Liver cationic metabolites in male Wistar rats fed 3% D-allulose versus a control diet

D-allulose (D-psicose) is a rare sugar, the C-3 epimer of D-fructose, and is used as a low-calorie sweetener. The body absorbs much of it but metabolises it poorly. Male Wistar rats were fed an AIN-93G diet with or without 3% D-allulose for four weeks. Polar cationic metabolites in the liver were then profiled by capillary electrophoresis–mass spectrometry.

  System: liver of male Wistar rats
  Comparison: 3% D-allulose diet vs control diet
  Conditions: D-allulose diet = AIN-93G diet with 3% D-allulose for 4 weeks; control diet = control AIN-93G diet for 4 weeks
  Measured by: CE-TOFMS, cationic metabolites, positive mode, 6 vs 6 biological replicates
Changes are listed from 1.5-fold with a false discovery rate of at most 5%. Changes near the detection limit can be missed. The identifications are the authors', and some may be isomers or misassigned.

Of 132 compounds tested, 2 were higher and 3 lower in “D-allulose diet” than in “control diet”.

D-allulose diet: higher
Name	Fold
3-Guanidinopropanoic acid	2×

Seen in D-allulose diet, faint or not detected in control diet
Name	Replicates detected
Glucosaminic acid	6/6

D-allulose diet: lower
Name	Fold
Gluconolactone	2.5×
Gly-Leu	1.7×
Imidazolelactic acid	1.5×

Few metabolites pass the test, mostly by modest factors. Gluconolactone, a sugar-acid oxidation product, is lower with D-allulose, and glucosaminic acid is detected only in the D-allulose livers.